Title: Protein disulfide-isomerase A6 (PDIA6), Felis catus

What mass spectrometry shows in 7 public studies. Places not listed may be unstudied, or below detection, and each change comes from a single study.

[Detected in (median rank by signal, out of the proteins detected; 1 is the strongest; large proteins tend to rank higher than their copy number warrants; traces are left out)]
- oocytes | #51 of 3200 (1 study)
- renal cortex | #300 of 2600 (1 study)
- renal medulla | #300 of 2400 (1 study)
- connective tissue | #270 of 1800 (1 study)
- adipose tissue | #120 of 350 (1 study)
- brain | #360 of 1300 (1 study)
- heart | #370 of 530 (1 study)
- blood serum | #800 of 1600 (1 study)
- skeletal muscle | #1100 of 2100 (1 study)

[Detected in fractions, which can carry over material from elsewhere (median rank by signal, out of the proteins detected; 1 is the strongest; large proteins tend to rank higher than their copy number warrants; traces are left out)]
- kidney, amyloid fibril extract | #67 of 390 (1 study)